Pseudomonas putida elbB (Enhancing lycopene biosynthesis protein 2)

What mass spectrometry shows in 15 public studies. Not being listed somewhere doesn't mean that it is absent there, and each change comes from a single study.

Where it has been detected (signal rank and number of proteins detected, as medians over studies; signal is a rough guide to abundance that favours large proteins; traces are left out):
cultured cells: rank 730 of 2000 (15 studies, middle half 630 to 830)

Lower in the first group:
Pseudomonas putida KT2440 wild-type strain cultures; acetate vs glucose as carbon source: 1.7x (n=3)
Pseudomonas putida KT2440 wild-type strain cultures; glucose with acetate vs glucose alone: 1.8x (n=3)
Pseudomonas putida KT2440 CRISPRi strains engineered for isoprenol production; CRISPRi PP_0368+PP_0751+PP_0813 vs control strain: 1.5x (n=3)
Pseudomonas putida KT2440 CRISPRi strains engineered for isoprenol production; CRISPRi PP_0368+PP_0812+PP_0814 vs control strain: 1.6x (n=3)
Pseudomonas putida KT2440 CRISPRi strains engineered for isoprenol production; CRISPRi PP_0812+PP_2136 vs control strain: 1.9x (n=3)
genome-reduced Pseudomonas putida KT2440 SEM1.4 cells grown on acetate minimal medium; gacA E197K and fabB L77P double mutant vs parental strain, both grown in 100 mM acetate: 3.2x (n=4)